Title: Protein abundance in untreated human 22RV1 prostate cancer cells (1 to 224 of 4936)

22RV1 is a human prostate carcinoma cell line that descends from a primary tumour and keeps androgen receptor signalling. Here the cells were grown in RPMI with 10% fetal calf serum and given only the drug solvent (0.2% DMSO) for 24 hours. They served as untreated controls in a study of PPAR agonists used against type 2 diabetes.

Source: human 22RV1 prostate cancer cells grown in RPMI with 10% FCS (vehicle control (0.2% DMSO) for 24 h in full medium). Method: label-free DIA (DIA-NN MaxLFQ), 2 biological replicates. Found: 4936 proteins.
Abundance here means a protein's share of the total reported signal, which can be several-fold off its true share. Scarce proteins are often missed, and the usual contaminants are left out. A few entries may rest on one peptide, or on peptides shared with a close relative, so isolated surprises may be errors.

rank	symbol	protein id	name	share (%)
1	H2AC20/H2AC18	Q16777	Histone H2A type 2-C	5.8
2	H2BC12L	P57053	Histone H2B type F-S	2.7
3	PPIA	P62937	Peptidyl-prolyl cis-trans isomerase A	1.8
4	TUBB4B	P68371	Tubulin beta-4B chain	1.4
5	GAPDH	P04406	Glyceraldehyde-3-phosphate dehydrogenase	1.3
6	H3-3A	P84243	Histone H3.3	1.2
7	KRT8	P05787	Keratin, type II cytoskeletal 8	1.2
8	NME2	P22392	Nucleoside diphosphate kinase B	1.2
9	RPS27A	P62979	Ubiquitin-ribosomal protein eS31 fusion protein	1.1
10	TUBB	P07437	Tubulin beta chain	1.1
11	H2BC26	Q8N257	Histone H2B type 3-B	1.1
12	ACTG1	P63261	Actin, cytoplasmic 2	1.1
13	TPI1	P60174	Triosephosphate isomerase	0.94
14	YWHAE	P62258	14-3-3 protein epsilon	0.78
15	NPM1	P06748	Nucleophosmin	0.73
16	YWHAZ	P63104	14-3-3 protein zeta/delta	0.71
17	TUBB3	Q13509	Tubulin beta-3 chain	0.7
18	HNRNPA2B1	P22626	Heterogeneous nuclear ribonucleoproteins A2/B1	0.68
19	HNRNPK	P61978	Heterogeneous nuclear ribonucleoprotein K	0.65
20	YWHAG	P61981	14-3-3 protein gamma	0.61
21	SOD1	P00441	Superoxide dismutase [Cu-Zn]	0.61
22	H1-5	P16401	Histone H1.5	0.59
23	HSPB1	P04792	Heat shock protein beta-1	0.53
24	H4C1	P62805	Histone H4	0.51
25	EEF1A1/EEF1A1P5	P68104	Elongation factor 1-alpha 1	0.48
26	H1-2	P16403	Histone H1.2	0.46
27	EIF5A	P63241	Eukaryotic translation initiation factor 5A-1	0.46
28	FUS	P35637	RNA-binding protein FUS	0.43
29	PEBP1	P30086	Phosphatidylethanolamine-binding protein 1	0.43
30	HSPD1	P10809	60 kDa heat shock protein, mitochondrial	0.41
31	PCBP1	Q15365	Poly(rC)-binding protein 1	0.4
32	TUBA4A	P68366	Tubulin alpha-4A chain	0.4
33	CKB	P12277	Creatine kinase B-type	0.4
34	VGF	O15240	Neurosecretory protein VGF	0.39
35	EEF1A2	Q05639	Elongation factor 1-alpha 2	0.38
36	SFN	P31947	14-3-3 protein sigma	0.37
37	ATP5MG	O75964	ATP synthase F(0) complex subunit g, mitochondrial	0.34
38	ENO1	P06733	Alpha-enolase	0.33
39	SFPQ	P23246	Splicing factor, proline- and glutamine-rich	0.32
40	ALDOA	P04075	Fructose-bisphosphate aldolase A	0.32
41	HNRNPD	Q14103	Heterogeneous nuclear ribonucleoprotein D0	0.31
42	S100A9	P06702	Protein S100-A9	0.3
43	UBE2N	P61088	Ubiquitin-conjugating enzyme E2 N	0.29
44	ATP5PO	P48047	ATP synthase peripheral stalk subunit OSCP, mitochondrial	0.28
45	PFN1	P07737	Profilin-1	0.28
46	HMGB2	P26583	High mobility group protein B2	0.28
47	PPIB	P23284	Peptidyl-prolyl cis-trans isomerase B	0.27
48	PCBP2	Q15366	Poly(rC)-binding protein 2	0.27
49	KHSRP	Q92945	Far upstream element-binding protein 2	0.27
50	YBX1	P67809	Y-box-binding protein 1	0.26
51	PKM	P14618	Pyruvate kinase PKM	0.26
52	NME1	P15531	Nucleoside diphosphate kinase A	0.26
53	RPL23	P62829	Large ribosomal subunit protein uL14	0.26
54	PGK1	P00558	Phosphoglycerate kinase 1	0.25
55	C1QBP	Q07021	Complement component 1 Q subcomponent-binding protein, mitochondrial	0.24
56	PRDX6	P30041	Peroxiredoxin-6	0.24
57	HSPA6	P17066	Heat shock 70 kDa protein 6	0.24
58	LDHA	P00338	L-lactate dehydrogenase A chain	0.24
59	PRDX1	Q06830	Peroxiredoxin-1	0.23
60	TXN	P10599	Thioredoxin	0.23
61	HSPA8	P11142	Heat shock cognate 71 kDa protein	0.23
62	LDHB	P07195	L-lactate dehydrogenase B chain	0.23
63	KRT19	P08727	Keratin, type I cytoskeletal 19	0.23
64	ATP5F1B	P06576	ATP synthase F(1) complex subunit beta, mitochondrial	0.23
65	TMPO	P42166	Lamina-associated polypeptide 2, isoform alpha	0.23
66	PDIA3	P30101	Protein disulfide-isomerase A3	0.22
67	DSP	P15924	Desmoplakin	0.22
68	PHF3	Q92576	PHD finger protein 3	0.21
69	PSME1	Q06323	Proteasome activator complex subunit 1	0.21
70	EWSR1	Q01844	RNA-binding protein EWS	0.21
71	PARK7	Q99497	Parkinson disease protein 7	0.21
72	MARCKS	P29966	Myristoylated alanine-rich C-kinase substrate	0.21
73	AHNAK	Q09666	Neuroblast differentiation-associated protein AHNAK	0.21
74	KHDRBS1	Q07666	KH domain-containing, RNA-binding, signal transduction-associated protein 1	0.21
75	YWHAB	P31946	14-3-3 protein beta/alpha	0.2
76	BCAP31	P51572	B-cell receptor-associated protein 31	0.2
77	SERBP1	Q8NC51	SERPINE1 mRNA-binding protein 1	0.2
78	S100A8	P05109	Protein S100-A8	0.19
79	FUBP1	Q96AE4	Far upstream element-binding protein 1	0.19
80	RPLP2	P05387	Large ribosomal subunit protein P2	0.19
81	RPL12	P30050	Large ribosomal subunit protein uL11	0.19
82	UBQLN1	Q9UMX0	Ubiquilin-1	0.19
83	ANXA5	P08758	Annexin A5	0.18
84	EEF1B2	P24534	Elongation factor 1-beta	0.18
85	LRRC59	Q96AG4	Leucine-rich repeat-containing protein 59	0.18
86	STIP1	P31948	Stress-induced-phosphoprotein 1	0.18
87	RPSA	P08865	Small ribosomal subunit protein uS2	0.18
88	CKMT1A	P12532	Creatine kinase U-type, mitochondrial	0.18
89	PRDX2	P32119	Peroxiredoxin-2	0.17
90	CLIC1	O00299	Chloride intracellular channel protein 1	0.17
91	MYL6	P60660	Myosin light polypeptide 6	0.17
92	PGAM1	P18669	Phosphoglycerate mutase 1	0.17
93	MRPL12	P52815	Large ribosomal subunit protein bL12m	0.17
94	CS	O75390	Citrate synthase, mitochondrial	0.17
95	YWHAQ	P27348	14-3-3 protein theta	0.17
96	TRIM28	Q13263	Transcription intermediary factor 1-beta	0.17
97	HNRNPDL	O14979	Heterogeneous nuclear ribonucleoprotein D-like	0.17
98	LASP1	Q14847	LIM and SH3 domain protein 1	0.16
99	PAFAH1B3	Q15102	Platelet-activating factor acetylhydrolase IB subunit alpha1	0.16
100	SLC25A5	P05141	ADP/ATP translocase 2	0.16
101	NAXE	Q8NCW5	NAD(P)H-hydrate epimerase	0.15
102	SRSF9	Q13242	Serine/arginine-rich splicing factor 9	0.15
103	MYL12B/MYL12A	O14950	Myosin regulatory light chain 12B	0.15
104	SSR1	P43307	Translocon-associated protein subunit alpha	0.15
105	RANBP1	P43487	Ran-specific GTPase-activating protein	0.15
106	HSP90B1	P14625	Endoplasmin	0.15
107	REEP5	Q00765	Receptor expression-enhancing protein 5	0.14
108	RPLP0	P05388	Large ribosomal subunit protein uL10	0.14
109	G3BP2	Q9UN86	Ras GTPase-activating protein-binding protein 2	0.14
110	RPS15A	P62244	Small ribosomal subunit protein uS8	0.14
111	HNRNPAB	Q99729	Heterogeneous nuclear ribonucleoprotein A/B	0.14
112	CLU	P10909	Clusterin	0.14
113	CTTN	Q14247	Src substrate cortactin	0.14
114	ERP29	P30040	Endoplasmic reticulum resident protein 29	0.13
115	HIC2	Q96JB3	Hypermethylated in cancer 2 protein	0.13
116	H2AZ1/H2AZ2	P0C0S5	Histone H2A.Z	0.13
117	SHMT2	P34897	Serine hydroxymethyltransferase, mitochondrial	0.13
118	HSPE1	P61604	10 kDa heat shock protein, mitochondrial	0.13
119	HINT1	P49773	Adenosine 5'-monophosphoramidase HINT1	0.13
120	A1BG	P04217	Alpha-1B-glycoprotein	0.13
121	PGLS	O95336	6-phosphogluconolactonase	0.13
122	HNRNPH1	P31943	Heterogeneous nuclear ribonucleoprotein H	0.13
123	TALDO1	P37837	Transaldolase	0.12
124	HNRNPA1	P09651	Heterogeneous nuclear ribonucleoprotein A1	0.12
125	MAP4	P27816	Microtubule-associated protein 4	0.12
126	AK2	P54819	Adenylate kinase 2, mitochondrial	0.12
127	PCNA	P12004	Proliferating cell nuclear antigen	0.12
128	TUBA1A	Q71U36	Tubulin alpha-1A chain	0.12
129	RBMX	P38159	RNA-binding motif protein, X chromosome	0.12
130	TPT1	P13693	Translationally-controlled tumor protein	0.12
131	ALYREF	Q86V81	THO complex subunit 4	0.12
132	EEF2	P13639	Elongation factor 2	0.12
133	TAGLN2	P37802	Transgelin-2	0.12
134	PFDN5	Q99471	Prefoldin subunit 5	0.12
135	FH	P07954	Fumarate hydratase, mitochondrial	0.11
136	HSPA5	P11021	Endoplasmic reticulum chaperone BiP	0.11
137	H2AC21	Q8IUE6	Histone H2A type 2-B	0.11
138	HSPB6	O14558	Heat shock protein beta-6	0.11
139	CAPRIN1	Q14444	Caprin-1	0.11
140	JUP	P14923	Junction plakoglobin	0.11
141	COX4I1	P13073	Cytochrome c oxidase subunit 4 isoform 1, mitochondrial	0.11
142	RPS20	P60866	Small ribosomal subunit protein uS10	0.11
143	HDGF	P51858	Hepatoma-derived growth factor	0.11
144	GPI	P06744	Glucose-6-phosphate isomerase	0.11
145	MDH2	P40926	Malate dehydrogenase, mitochondrial	0.11
146	CYC1	P08574	Cytochrome c1, heme protein, mitochondrial	0.11
147	CDK1	P06493	Cyclin-dependent kinase 1	0.11
148	TAF15	Q92804	TATA-binding protein-associated factor 2N	0.11
149	FABP5	Q01469	Fatty acid-binding protein 5	0.1
150	HSPA9	P38646	Stress-70 protein, mitochondrial	0.1
151	RPS2	P15880	Small ribosomal subunit protein uS5	0.1
152	RPL10A	P62906	Large ribosomal subunit protein uL1	0.1
153	ABCB5	Q2M3G0	ATP-binding cassette sub-family B member 5	0.1
154	ATP5F1A	P25705	ATP synthase F(1) complex subunit alpha, mitochondrial	0.1
155	PPA1	Q15181	Inorganic pyrophosphatase	0.1
156	LGALS1	P09382	Galectin-1	0.1
157	G3BP1	Q13283	Ras GTPase-activating protein-binding protein 1	0.1
158	KRT18	P05783	Keratin, type I cytoskeletal 18	0.1
159	CTSD	P07339	Cathepsin D	0.1
160	RAB11B	Q15907	Ras-related protein Rab-11B	0.099
161	TMED9	Q9BVK6	Transmembrane emp24 domain-containing protein 9	0.099
162	RBM3	P98179	RNA-binding protein 3	0.098
163	VAPA	Q9P0L0	Vesicle-associated membrane protein-associated protein A	0.098
164	BSG	P35613	Basigin	0.097
165	IDH1	O75874	Isocitrate dehydrogenase [NADP] cytoplasmic	0.097
166	RPS12	P25398	Small ribosomal subunit protein eS12	0.097
167	MT-CO2	P00403	Cytochrome c oxidase subunit 2	0.095
168	DDT	P30046	D-dopachrome decarboxylase	0.095
169	RPL23A	P62750	Large ribosomal subunit protein uL23	0.095
170	CAPZA1	P52907	F-actin-capping protein subunit alpha-1	0.094
171	CALU	O43852	Calumenin	0.093
172	CHMP2A	O43633	Charged multivesicular body protein 2a	0.092
173	GOT1	P17174	Aspartate aminotransferase, cytoplasmic	0.092
174	FEN1	P39748	Flap endonuclease 1	0.091
175	PRKCSH	P14314	Glucosidase 2 subunit beta	0.09
176	TPM3	P06753	Tropomyosin alpha-3 chain	0.089
177	ARL3	P36405	ADP-ribosylation factor-like protein 3	0.089
178	GLO1	Q04760	Lactoylglutathione lyase	0.089
179	HMGB1	P09429	High mobility group protein B1	0.089
180	EIF3G	O75821	Eukaryotic translation initiation factor 3 subunit G	0.088
181	PIN1	Q13526	Peptidyl-prolyl cis-trans isomerase NIMA-interacting 1	0.086
182	PSMA1	P25786	Proteasome subunit alpha type-1	0.086
183	HMCN1	Q96RW7	Hemicentin-1	0.085
184	RPS3A	P61247	Small ribosomal subunit protein eS1	0.085
185	RPS18	P62269	Small ribosomal subunit protein uS13	0.085
186	TMED4	Q7Z7H5	Transmembrane emp24 domain-containing protein 4	0.084
187	RAD23B	P54727	UV excision repair protein RAD23 homolog B	0.084
188	UBAP2L	Q14157	Ubiquitin-associated protein 2-like	0.084
189	EMD	P50402	Emerin	0.082
190	RPS19	P39019	Small ribosomal subunit protein eS19	0.082
191	LAMP1	P11279	Lysosome-associated membrane glycoprotein 1	0.082
192	YWHAH	Q04917	14-3-3 protein eta	0.082
193	TUFM	P49411	Elongation factor Tu, mitochondrial	0.081
194	HNRNPH3	P31942	Heterogeneous nuclear ribonucleoprotein H3	0.08
195	ILF3	Q12906	Interleukin enhancer-binding factor 3	0.08
196	SLC3A2	P08195	Amino acid transporter heavy chain SLC3A2	0.08
197	NDUFA4	O00483	Cytochrome c oxidase subunit NDUFA4	0.079
198	SUMO2	P61956	Small ubiquitin-related modifier 2	0.079
199	HSD17B10	Q99714	3-hydroxyacyl-CoA dehydrogenase type-2	0.079
200	UFC1	Q9Y3C8	Ubiquitin-fold modifier-conjugating enzyme 1	0.078
201	SRP14	P37108	Signal recognition particle 14 kDa protein	0.077
202	CAT	P04040	Catalase	0.076
203	UBE2M	P61081	NEDD8-conjugating enzyme Ubc12	0.076
204	GSTO1	P78417	Glutathione S-transferase omega-1	0.076
205	PCMT1	P22061	Protein-L-isoaspartate(D-aspartate) O-methyltransferase	0.076
206	SAP18	O00422	Histone deacetylase complex subunit SAP18	0.076
207	ATP5PB	P24539	ATP synthase peripheral stalk subunit b, mitochondrial	0.075
208	DCTN2	Q13561	Dynactin subunit 2	0.074
209	PRDX3	P30048	Thioredoxin-dependent peroxide reductase, mitochondrial	0.074
210	CCT3	P49368	T-complex protein 1 subunit gamma	0.074
211	NUDT21	O43809	Cleavage and polyadenylation specificity factor subunit 5	0.072
212	EIF4H	Q15056	Eukaryotic translation initiation factor 4H	0.072
213	PTGES3	Q15185	Prostaglandin E synthase 3	0.072
214	EIF4B	P23588	Eukaryotic translation initiation factor 4B	0.072
215	ANXA2	P07355	Annexin A2	0.07
216	ATXN2L	Q8WWM7	Ataxin-2-like protein	0.07
217	NAP1L4	Q99733	Nucleosome assembly protein 1-like 4	0.07
218	NDUFV2	P19404	NADH dehydrogenase [ubiquinone] flavoprotein 2, mitochondrial	0.07
219	NQO2	P16083	Ribosyldihydronicotinamide dehydrogenase [quinone]	0.07
220	ACTN4	O43707	Alpha-actinin-4	0.069
221	PHGDH	O43175	D-3-phosphoglycerate dehydrogenase	0.068
222	YBX3	P16989	Y-box-binding protein 3	0.067
223	FIS1	Q9Y3D6	Mitochondrial fission 1 protein	0.066
224	DAD1	P61803	Dolichyl-diphosphooligosaccharide--protein glycosyltransferase subunit DAD1	0.066

Histones, tubulins, 14-3-3 proteins and glycolytic enzymes such as GAPDH and triosephosphate isomerase lead the list, as expected for a dividing cell line. The epithelial keratin KRT8 is among the most abundant proteins. The neurosecretory protein VGF and brain-type creatine kinase also rank high, which points to neuroendocrine-like features in this line.